**Glycine max LOC100794078 Probable 6-phosphogluconolactonase**

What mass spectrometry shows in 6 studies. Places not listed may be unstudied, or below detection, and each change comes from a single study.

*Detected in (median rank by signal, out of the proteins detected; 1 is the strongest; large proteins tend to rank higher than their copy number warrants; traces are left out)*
root — #560 of 5500 (1 study)
leaf — #940 of 4500 (2 studies, 900 to 980)
radicle — #850 of 3100 (1 study)
tofu — #680 of 1300 (1 study)
miso (microbial community with Glycine max) — #660 of 1200 (1 study)
alternative protein food — #1500 of 4300 (1 study)